**PBANKA_1232500 (eukaryotic translation initiation factor 3 subunit B, putative) in Plasmodium berghei**

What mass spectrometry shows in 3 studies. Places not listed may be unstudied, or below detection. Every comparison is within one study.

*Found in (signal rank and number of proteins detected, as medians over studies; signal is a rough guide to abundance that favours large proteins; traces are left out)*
* zygotes  no. 330 of 1200 (1 study)
* schizonts  no. 860 of 1800 (1 study)

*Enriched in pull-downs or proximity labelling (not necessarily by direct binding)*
* mCherry-PP1c pull-down vs wild-type control pull-down, in anti-RFP pull-downs from Plasmodium berghei ANKA gametocytes: 3.5-fold (n=5)
* mCherry-PP1c pull-down vs wild-type control pull-down, in anti-RFP pull-downs from Plasmodium berghei ANKA schizonts: 2.7-fold (n=5)